== Whole-cell proteome of human AC16 cardiomyocyte-derived cells overexpressing perilipin 5 versus a β-galactosidase control ==

Perilipin 5 (PLIN5) coats lipid droplets in oxidative tissues such as heart. It restrains triglyceride breakdown by binding the lipase ATGL and its coactivator CGI-58, and its C-terminus tethers mitochondria to the droplet surface. Human AC16 cardiomyocyte-derived cells were stably transduced with FLAG-tagged wild-type PLIN5 or with FLAG-tagged β-galactosidase as a control. Whole-cell lysates from the two lines were compared by label-free data-independent mass spectrometry.

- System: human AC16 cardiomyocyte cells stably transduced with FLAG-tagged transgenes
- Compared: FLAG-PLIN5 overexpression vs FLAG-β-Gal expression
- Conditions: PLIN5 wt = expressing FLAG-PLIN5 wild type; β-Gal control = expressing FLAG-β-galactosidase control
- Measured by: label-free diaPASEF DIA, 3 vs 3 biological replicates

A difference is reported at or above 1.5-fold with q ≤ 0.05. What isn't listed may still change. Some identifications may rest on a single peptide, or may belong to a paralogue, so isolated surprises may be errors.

Of 6580 proteins compared, none was higher and 2 lower in “PLIN5 wt” than in “β-Gal control”.

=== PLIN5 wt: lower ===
gene	description	factor	q
PLIN2	Perilipin-2	3×	0.04
GLRX	Glutaredoxin-1	1.6×	0.02

Almost the whole proteome is unchanged. Perilipin-2 is about threefold lower in PLIN5-overexpressing cells, in line with perilipins competing for the lipid droplet surface, where displaced PLIN2 is known to be degraded. The three replicates per line appear to be repeat injections of one lysate, so they capture measurement but not biological variation.